== Gallus gallus RHOG2 – RHOG family member 2 ==

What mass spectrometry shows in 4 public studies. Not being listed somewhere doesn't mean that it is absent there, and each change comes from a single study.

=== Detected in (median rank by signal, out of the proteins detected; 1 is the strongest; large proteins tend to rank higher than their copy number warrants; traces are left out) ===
- embryonic fibroblasts	#1500 of 2300 (1 study)
- liver	#2500 of 5300 (1 study)
- DT40 cells	#2400 of 4100 (1 study)
- brain	#3000 of 6300 (1 study)